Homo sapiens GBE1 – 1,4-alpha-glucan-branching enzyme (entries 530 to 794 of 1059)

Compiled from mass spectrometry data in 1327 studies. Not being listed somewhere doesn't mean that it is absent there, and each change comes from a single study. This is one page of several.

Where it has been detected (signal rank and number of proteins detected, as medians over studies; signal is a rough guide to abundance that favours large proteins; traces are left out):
- T24 cells  #1300 of 3000 (3 studies, 770 to 1800)
- K029A cells  #2000 of 6600 (1 study)
- SEM cells  #2200 of 8100 (1 study)
- A549-ACE2 cells  #1800 of 5700 (3 studies, 1300 to 2300)
- prostate  #1700 of 4700 (2 studies, 1200 to 2200)
- SK-MEL-239 cells  #1700 of 4700 (1 study)
- colorectal cancer organoids  #1900 of 6200 (3 studies, 1800 to 3200)
- low-grade serous ovarian carcinoma cell lines  #1800 of 5500 (1 study)
- imBMEP-A cells  #1500 of 3500 (1 study)
- fibroblastic foci  #1300 of 2700 (1 study)
- oral squamous cell carcinoma tissue  #1000 of 1700 (1 study)
- mature scar  #940 of 1400 (1 study)
- meninges  #1400 of 3100 (1 study)
- MCF-7 cells  #1800 of 5200 (24 studies, middle half 1500 to 2700)
- substantia nigra  #1800 of 5000 (2 studies, 1700 to 1900)
- colon mucosa  #1600 of 3700 (4 studies, 1200 to 1600)
- SK-N-SH cells (Homo sapiens with Severe acute respiratory syndrome coronavirus 2)  #1700 of 4600 (1 study)
- MM.1S cells  #1900 of 5600 (8 studies, middle half 1500 to 2200)
- melanoma tumor  #1300 of 2700 (1 study)
- MOLT-4 cells  #1900 of 5600 (2 studies, 1500 to 2300)
- A549 cells (Homo sapiens with Human adenovirus C serotype 5)  #1900 of 5600 (1 study)
- alveolar type 2 epithelial cells  #1300 of 2600 (1 study)
- white matter  #1900 of 5200 (2 studies, 1100 to 2600)
- monocytes  #1400 of 2900 (4 studies, 1400 to 1500)
- SK-N-BE(2)-C cells  #1800 of 4700 (1 study)
- thyroid gland  #1700 of 4100 (2 studies, 1300 to 2000)
- jejunal mucosa  #2100 of 6400 (1 study)
- ocular surface  #1000 of 1600 (1 study)
- lung alveoli  #1100 of 1700 (1 study)
- MDA-MB-435 cells  #1200 of 2000 (1 study)
- memory T cells  #1900 of 5500 (1 study)
- DLD-1 cells  #1700 of 4200 (8 studies, middle half 1600 to 2000)
- ACH-3P cells  #1300 of 2600 (1 study)
- MCF7-TR cells  #1500 of 3100 (1 study)
- SNU-C5 cells (Homo sapiens with Escherichia coli)  #2500 of 9100 (1 study)
- head and neck squamous cell carcinoma tumor  #2500 of 9200 (1 study)
- HepG2 cells  #2000 of 5800 (21 studies, middle half 1600 to 2500)
- breast tumor  #1800 of 4500 (4 studies, 1700 to 2000)
- placenta  #1200 of 2100 (2 studies, 960 to 1400)
- acute myeloid leukemia cells  #1700 of 4300 (1 study)
- T-ALL cells  #1800 of 4800 (2 studies, 1500 to 2200)
- DAOY cells  #2000 of 5900 (2 studies, 1800 to 2300)
- jejunal enterocytes  #2100 of 6200 (1 study)
- NB1 cells  #2400 of 8300 (2 studies, 2100 to 2700)
- MCF7 and T47D cells  #2300 of 7400 (1 study)
- HLE-B3 cells  #1800 of 4600 (1 study)
- 786-O cells  #1100 of 1600 (3 studies, 120 to 1200)
- NLF cells  #1600 of 3600 (1 study)
- cultured cancer cells  #2500 of 8300 (1 study)
- colon submucosa/wall  #1500 of 3000 (1 study)
- HPAF-II cells  #1900 of 4900 (1 study)
- NIH:OVCAR-3 cells  #1900 of 4900 (1 study)
- KM12C cells  #2200 of 6800 (1 study)
- proximal tubular epithelial cells  #2200 of 6400 (1 study)
- thyroid  #1200 of 1900 (2 studies, 1100 to 1300)
- medulla oblongata  #1500 of 2900 (1 study)
- SK-BR-3 cells  #1800 of 4400 (2 studies, 1600 to 2000)
- LN-18 cells  #1300 of 2300 (1 study)
- mature monocyte-derived dendritic cells  #1700 of 3800 (1 study)
- induced neurons  #2200 of 6700 (4 studies, 2000 to 2300)
- KARPAS-45 cells  #1600 of 3400 (1 study)
- H460 cells  #1900 of 4800 (2 studies, 1700 to 2100)
- olfactory bulb  #1600 of 3300 (1 study)
- DU145 cells  #2200 of 6200 (2 studies, 1900 to 2400)
- colon  #1800 of 4400 (6 studies, 1100 to 2200)
- pancreatic cancer cell lines  #1600 of 3500 (1 study)
- ovary  #1700 of 3600 (2 studies, 1500 to 1800)
- EGI-1 cells  #2100 of 5800 (1 study)
- HSB-2 cells  #1600 of 3300 (1 study)
- honeycomb cyst airway  #1700 of 3500 (1 study)
- SW1710 cells  #1400 of 2500 (1 study)
- exocrine pancreas parenchyma  #1400 of 2500 (1 study)
- WaGa cells (Homo sapiens with Merkel cell polyomavirus)  #1800 of 4200 (1 study)
- SU.86.86 cells  #2500 of 7900 (1 study)
- SK-N-BE(2) cells  #2300 of 6600 (2 studies, 2200 to 2300)
- OKF6/TERT1 cells  #1800 of 4100 (1 study)
- Calu-3 cells (Homo sapiens with Severe acute respiratory syndrome coronavirus 2)  #2400 of 7400 (4 studies, 1900 to 4200)
- CHP-212 cells  #1200 of 1900 (1 study)
- CD4+ CAR-T cells  #2000 of 5100 (1 study)
- air-liquid interface bronchial epithelial cultures (Homo sapiens with Rhinovirus C)  #1300 of 1900 (1 study)
- circulating osteoprogenitor cells  #1500 of 2900 (1 study)
- ileum  #1700 of 3500 (1 study)
- H1299 cells  #2500 of 7300 (3 studies, 1700 to 2600)
- SQ20B cells  #1700 of 3200 (1 study)
- CA1 region of hippocampus  #2100 of 5300 (1 study)
- tonsil  #1700 of 3600 (2 studies, 980 to 2500)
- urine  #1400 of 2300 (2 studies, 1300 to 1500)
- SNU-C5 cells  #2600 of 8000 (1 study)
- WM-266-4 cells  #1500 of 2500 (1 study)
- intermediate monocytes  #1900 of 4100 (1 study)
- stem cell-derived islets  #2000 of 4700 (1 study)
- NCI-H1650 cells  #1700 of 3300 (1 study)
- Capan-2 cells  #1800 of 3700 (2 studies, 1700 to 1900)
- nasal mucosa  #1900 of 4000 (1 study)
- HEL cells  #2200 of 5500 (1 study)
- SW48 cells  #1700 of 3400 (1 study)
- hippocampal graft (Homo sapiens with Mus musculus)  #2600 of 7600 (1 study)
- T cells  #1900 of 4200 (6 studies, 710 to 2500)
- NCI-H1568 cells  #2500 of 7200 (1 study)
- OCI-Ly1 cells  #2700 of 7900 (1 study)
- LS174T cells  #2100 of 4700 (2 studies, 1800 to 2300)
- SK-N-BE(2) cells (Homo sapiens with Human alphaherpesvirus 3)  #2200 of 5600 (1 study)
- mature monocyte-derived dendritic cells (Homo sapiens with human herpesvirus 2)  #1900 of 3800 (1 study)
- naive T cells  #2200 of 5400 (1 study)
- meningioma  #1400 of 2100 (1 study)
- OE19 cells  #1700 of 3200 (1 study)
- iPSC-derived midbrain dopaminergic neurons  #2500 of 6800 (2 studies, 2400 to 2600)
- metastatic tumor  #1400 of 2100 (1 study)
- SK-N-SH cells (Homo sapiens with Japanese encephalitis virus)  #1700 of 3200 (1 study)
- cerebral cortex  #2300 of 5500 (4 studies, 1100 to 2800)
- Patu-T cells  #1600 of 2800 (1 study)
- SW480 cells  #2700 of 7900 (5 studies, 1500 to 3900)
- neuroepithelial stem cells  #1700 of 3200 (1 study)
- amnion  #1400 of 2100 (1 study)
- IGROV1 cells  #2200 of 5200 (1 study)
- trigeminal ganglion  #1500 of 2300 (1 study)
- neural stem cells  #2800 of 8400 (2 studies, 2300 to 3300)
- induced regulatory T cells  #1800 of 3500 (1 study)
- Huh7 cells  #2700 of 7300 (10 studies, middle half 1600 to 3500)
- hematopoietic stem cells  #1800 of 3500 (1 study)
- colorectal tumor  #2200 of 5100 (4 studies, 1200 to 4000)
- A375R cells  #2400 of 5600 (1 study)
- Huh7 cells (Homo sapiens with SARS coronavirus)  #2500 of 6500 (1 study)
- HEK293 cells  #2600 of 7000 (32 studies, middle half 2200 to 3100)
- SK-N-SH cells (Homo sapiens with West Nile virus)  #1800 of 3200 (1 study)
- Huh7 xenograft tumor (Homo sapiens with Mus musculus)  #2100 of 4400 (1 study)
- iPSC-derived cortical neurons  #2300 of 5500 (2 studies, 1400 to 3300)
- dentate gyrus  #2200 of 4900 (1 study)
- H1975 cells  #1700 of 3000 (1 study)
- kidney organoids  #2000 of 3800 (2 studies, 1500 to 2500)
- iPSC-derived neurons  #2800 of 7500 (4 studies, 2100 to 3300)
- LGG275 astrocytoma cells  #2300 of 5300 (1 study)
- K562 cells  #2500 of 6200 (19 studies, middle half 1500 to 3600)
- SK-N-SH cells  #1800 of 3300 (1 study)
- iPSC-derived dopaminergic neurons  #3000 of 8800 (1 study)
- HEK293A cells  #2100 of 4400 (1 study)
- Huh7 cells (Homo sapiens with MERS coronavirus)  #2700 of 6900 (1 study)
- neural progenitor cells  #2700 of 7300 (3 studies, 2700 to 3900)
- prefrontal cortex  #3000 of 8500 (1 study)
- OMM2.3 cells  #1900 of 3300 (1 study)
- cerebellum  #2000 of 3700 (5 studies, 1600 to 2400)
- VL-17A cells  #2500 of 6100 (1 study)
- SK-MEL-2 cells  #2600 of 6600 (1 study)
- ascending colon  #1600 of 2300 (1 study)
- blastocyst  #2500 of 5800 (1 study)
- NBL-S cells  #2000 of 3900 (1 study)
- CD3+ T cells  #1800 of 3100 (1 study)
- premotor cortex  #2000 of 3700 (1 study)
- skin tumor  #2700 of 6500 (1 study)
- Hs 766T cells  #1700 of 2700 (1 study)
- stratum corneum  #2000 of 3500 (1 study)
- HEK293T cells  #2500 of 5600 (36 studies, middle half 1800 to 3400)
- conventional CD4+ T cells  #1800 of 3000 (1 study)
- activated CD4+ T cells  #2000 of 3400 (1 study)
- H4 neuroglioma cells  #2000 of 3500 (1 study)
- H9 embryonic stem cells  #2300 of 4600 (1 study)
- esophageal epithelium  #1700 of 2500 (1 study)
- BT-20 cells  #2600 of 6000 (2 studies, 2400 to 2800)
- Caco-2 cells (Homo sapiens with Severe acute respiratory syndrome coronavirus 2)  #2700 of 6300 (2 studies, 1500 to 3900)
- gastric cancer cell lines  #3000 of 7500 (1 study)
- prostate cancer cells  #3200 of 8400 (2 studies, 2100 to 4200)
- HaCaT cells  #3200 of 8400 (3 studies, 2700 to 3600)
- BE(2)-C cells  #3000 of 7400 (1 study)
- iPS cells  #3000 of 7100 (2 studies, 2800 to 3200)
- colon goblet cells  #2900 of 6800 (1 study)
- BT-474 cells  #2700 of 5800 (4 studies, 1700 to 3400)
- naive pluripotent stem cells  #2300 of 4300 (1 study)
- sperm  #2500 of 5000 (4 studies, 500 to 3300)
- OVCAR-3 cells  #3300 of 8700 (2 studies, 2200 to 4400)
- trophoblast stem cells  #2600 of 5200 (2 studies, 1600 to 3600)
- SH-SY5Y cells  #3200 of 8000 (10 studies, middle half 2900 to 3500)
- OCI cells  #1900 of 2900 (1 study)
- regulatory T cells  #2000 of 3100 (1 study)
- CD4+ T cells  #3200 of 7700 (2 studies, 1700 to 4800)
- cultured breast cell line  #3100 of 6900 (1 study)
- KM12L4a cells  #2800 of 5600 (1 study)
- occipital cortex  #2300 of 3800 (1 study)
- pheochromocytoma cells  #2200 of 3600 (1 study)
- Caco-2 cells  #2700 of 5200 (3 studies, 950 to 3800)
- differentiated neurons  #2100 of 3200 (1 study)
- teratoma  #2200 of 3400 (1 study)
- hepatocyte-like cells  #2200 of 3300 (1 study)
- mammary xenograft tumor (Homo sapiens with Mus musculus)  #3400 of 8100 (1 study)
- LUHMES cells  #2600 of 4700 (2 studies, 1900 to 3300)
- SCC61 cells  #2200 of 3300 (1 study)
- embryonic stem cells  #3300 of 7200 (5 studies, 2000 to 4400)
- HCC1937 cells  #2500 of 4100 (1 study)
- AGS cells  #2800 of 5300 (3 studies, 2300 to 3200)
- chronic lymphocytic leukemia cells  #2400 of 3800 (3 studies, 1400 to 2500)
- transplanted colon organoids  #2700 of 4700 (1 study)
- KM12 cells  #3000 of 5500 (2 studies, 1400 to 4600)
- CD4+CCR6+ T cells  #2800 of 5000 (1 study)
- tumor-associated macrophages  #2700 of 4700 (2 studies, 1400 to 4100)
- HEK293 Flp-In cells  #3700 of 8400 (1 study)
- perirhinal cortex  #2800 of 4900 (1 study)
- epidermis of skin equivalent  #2500 of 3700 (1 study)
- induced hepatocytes  #3100 of 5900 (1 study)
- HaCaT cells (Homo sapiens with Human alphaherpesvirus 1)  #3100 of 5800 (1 study)
- OE33 cells  #3000 of 5500 (1 study)
- MNT-1 cells  #3200 of 5800 (2 studies, 2400 to 3900)
- MEG-01 cells  #3600 of 7300 (2 studies, 3200 to 4000)
- hippocampus  #2700 of 4200 (3 studies, 2300 to 2700)
- KM12SM cells  #3400 of 6700 (1 study)
- rectal cancer  #2700 of 4000 (1 study)
- parietal cortex  #2600 of 3700 (1 study)
- NCI-H929 cells  #3900 of 8500 (1 study)
- Flp-In T-REx 293 cells  #3900 of 8300 (1 study)
- frontal cortex  #2700 of 4100 (3 studies, 1500 to 4200)
- JeKo-1 cells  #3200 of 5500 (1 study)
- trophectoderm-like cells  #4000 of 8600 (1 study)
- induced pluripotent stem cells  #3800 of 7800 (13 studies, middle half 3200 to 4000)
- T-REx-293 cells  #3700 of 7100 (2 studies, 2300 to 5100)
- temporal cortex  #3200 of 5300 (1 study)
- HMy2.C1R cells  #3900 of 7700 (1 study)
- Calu-3 cells  #3800 of 7400 (2 studies, 2800 to 4800)
- HT-29 cells  #4300 of 9100 (3 studies, 1400 to 5600)
- bile duct  #3100 of 4600 (1 study)
- D283 Med cells  #4500 of 9600 (1 study)
- A673 cells  #3600 of 5900 (2 studies, 3100 to 4100)
- HCT-15 cells  #3600 of 5900 (2 studies, 2800 to 4300)
- KYSE-270 cells  #4200 of 8300 (1 study)
- stem cell-derived cerebral organoids  #3500 of 5600 (1 study)
- KCNR cells  #4400 of 8700 (1 study)
- HAP1 cells  #4000 of 7100 (9 studies, middle half 3400 to 4900)
- telencephalic organoids  #3700 of 5900 (1 study)
- neurons  #3600 of 5800 (1 study)
- entorhinal cortex  #3300 of 4800 (1 study)
- Flp-In 293 cells  #4200 of 7700 (1 study)
- OV231 cells  #4100 of 7200 (1 study)
- embryoid bodies  #4100 of 7200 (1 study)
- double-positive cells  #3700 of 5800 (1 study)
- 293T cells  #3600 of 5400 (2 studies, 2100 to 5100)
- hESC-derived organoids  #4200 of 7200 (1 study)
- Mast97 cells  #5000 of 8700 (1 study)
- PEO1 cells  #4400 of 6300 (1 study)
- MAST109 cells  #5100 of 8700 (1 study)
- 293T cells (Homo sapiens with Severe acute respiratory syndrome coronavirus 2)  #5100 of 7600 (1 study)
- Huh7 cells (Homo sapiens with Severe acute respiratory syndrome coronavirus 2)  #5100 of 7600 (1 study)

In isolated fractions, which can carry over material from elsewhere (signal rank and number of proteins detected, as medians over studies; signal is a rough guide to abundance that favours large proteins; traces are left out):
- fibroblasts, cytosol (Homo sapiens with Murine respirovirus)  #220 of 5900 (1 study)
- HepaRG cells, culture medium  #78 of 640 (1 study)
- fibroblasts, cytosol  #240 of 6100 (1 study)
- MHCC97L cells, extracellular vesicles  #130 of 1500 (1 study)
- HUVEC, culture medium  #240 of 3100 (1 study)
- adipocytes, mitochondria  #200 of 2000 (1 study)
- adipocytes, culture medium  #180 of 1600 (1 study)
- myotubes, culture medium  #230 of 2500 (1 study)
- retina, lysis buffer extract  #310 of 4400 (1 study)
- MIA PaCa-2 cells, soluble fraction  #210 of 2000 (1 study)
- THP-1 macrophages, culture medium  #170 of 1200 (1 study)
- neutrophils, cytosol  #160 of 980 (2 studies, 120 to 190)
- HCT116 cells, extracellular vesicles  #120 of 630 (1 study)
- HS-5 cells, culture medium  #230 of 1900 (1 study)
- adipose-derived mesenchymal stromal cells, culture medium  #330 of 3700 (2 studies, 200 to 450)
- engineered vascular tissue, soluble extract  #490 of 8100 (1 study)
- 3D bone model, culture medium  #260 of 2300 (1 study)
- MDA-MB-231 cells, culture medium  #290 of 2700 (3 studies, 230 to 410)
- vascular smooth muscle cells, extracellular vesicles  #340 of 3900 (1 study)
- engineered vascular tissue, ECM-enriched extract (guanidine)  #500 of 7800 (1 study)
- retinal pigment epithelium, mitochondria-enriched fraction  #370 of 4100 (1 study)
- MDA-MB-231 cells, sheddome supernatant  #270 of 2100 (1 study)
- virions (Human betaherpesvirus 5 with Homo sapiens)  #310 of 2800 (1 study)
- MDA-MB-231 cells, cytosol  #380 of 4200 (1 study)
- liver, RIPA-insoluble fraction  #250 of 1600 (1 study)
- pancreatic stellate cells, culture medium  #300 of 2100 (1 study)
- MHCC97L cells, culture medium  #220 of 1100 (1 study)